**Prosbeta7, Proteasome subunit beta type-4 in Drosophila melanogaster [Q9VNA5]**

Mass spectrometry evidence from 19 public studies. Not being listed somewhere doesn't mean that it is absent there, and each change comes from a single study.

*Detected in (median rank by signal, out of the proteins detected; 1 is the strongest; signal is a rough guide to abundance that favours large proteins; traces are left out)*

preblastoderm embryo extract	#200 of 2500 (1 study)
S2R+ cells	#310 of 4200 (1 study)
testis	#470 of 5700 (1 study)
embryo	#270 of 1600 (1 study)
prepupa	#570 of 6900 (1 study)
S2 cells (Drosophila melanogaster with Cricket paralysis virus)	#300 of 1400 (1 study)
S2 cells	#320 of 1400 (1 study)
whole body	#620 of 3100 (3 studies, 610 to 720)
head	#1000 of 5300 (3 studies, 1000 to 1100)
larva	#1000 of 5100 (2 studies, 840 to 1200)
midgut	#590 of 1400 (3 studies, 460 to 910)
female reproductive tract	#660 of 1700 (1 study)
trachea	#470 of 700 (1 study)
male accessory gland	#720 of 1500 (1 study)
flight muscle	#1200 of 2200 (1 study)

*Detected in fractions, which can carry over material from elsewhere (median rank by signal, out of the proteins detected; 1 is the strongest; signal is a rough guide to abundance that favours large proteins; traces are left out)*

L2-4 cells, cytoplasm	#220 of 3300 (1 study)
L2-4 cells, membranes	#310 of 3900 (1 study)
L2-4 cells, soluble nuclear extract	#380 of 3800 (1 study)
L2-4 cells, chromatin	#410 of 3400 (1 study)

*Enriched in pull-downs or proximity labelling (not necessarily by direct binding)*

cytosolic V5-TurboID vs lacZ without TurboID — NeutrAvidin pull-downs of biotinylated proteins from fat body of non-ablated Drosophila melanogaster larvae, sampled at the 0 h time point — 26-fold (n=3)